# Acetylcitrulline

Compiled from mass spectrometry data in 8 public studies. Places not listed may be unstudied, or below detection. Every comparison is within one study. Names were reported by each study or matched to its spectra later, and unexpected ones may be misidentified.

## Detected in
urine (Homo sapiens) — 2 studies
liver (Mus musculus) — 2 studies
blood plasma (Mus musculus) — 1 study
duodenum content (Mus musculus) — 1 study
blood serum (Mus musculus) — 1 study
blood serum (Rattus norvegicus) — 1 study